HPGD (15-hydroxyprostaglandin dehydrogenase) in Sus scrofa [D0G6X9]

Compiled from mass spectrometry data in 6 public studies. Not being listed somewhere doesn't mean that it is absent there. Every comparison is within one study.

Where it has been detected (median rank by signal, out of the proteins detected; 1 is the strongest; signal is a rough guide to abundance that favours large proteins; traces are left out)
  liver [#770 of 3700 (2 studies, 730 to 800)]
  lung [#2500 of 6100 (1 study)]
  kidney [#1900 of 3300 (1 study)]
  lung lower lobe [#1900 of 3200 (1 study)]
  lung upper lobe [#1800 of 2900 (1 study)]
  lung [#2400 of 4600 (1 study)]